Oryza sativa Os06g0128300, Os06g0128300 protein [A0A0P0WRU4]

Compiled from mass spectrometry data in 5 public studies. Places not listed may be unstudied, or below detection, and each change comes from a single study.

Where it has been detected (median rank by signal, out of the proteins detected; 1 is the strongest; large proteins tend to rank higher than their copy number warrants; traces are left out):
leaf	rank 2700 of 7700 (4 studies, 1500 to 3700)
seedling	rank 2400 of 4200 (1 study)
seed	rank 3500 of 6000 (1 study)

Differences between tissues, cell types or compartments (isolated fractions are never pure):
Oryza sativa; seed vs leaf: 2.2× lower (n=3)